## CG4973 protein (mdlc), Drosophila melanogaster [Q9VDP8]

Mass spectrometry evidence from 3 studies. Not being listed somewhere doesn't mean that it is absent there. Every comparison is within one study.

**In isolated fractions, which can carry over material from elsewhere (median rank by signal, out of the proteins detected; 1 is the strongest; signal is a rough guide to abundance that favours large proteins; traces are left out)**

• L2-4 cells, final pellet — #870 of 3300 (1 study)

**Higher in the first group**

• P. entomophila infection (6 h) vs uninfected — dissected guts of adult male Drosophila melanogaster — 1.7-fold (n=5)
• P. entomophila infection (16 h) vs uninfected — dissected guts of adult male Drosophila melanogaster — 2.1-fold (n=5)
• P. entomophila infection (16 h) vs uninfected — dissected guts of adult female Drosophila melanogaster — 1.6-fold (n=5)
• Fl(2)d knockdown vs lacZ control knockdown — Drosophila S2R+ cells — 2.4-fold (n=4)
• Virilizer knockdown vs lacZ control knockdown — Drosophila S2R+ cells — 1.6-fold (n=4)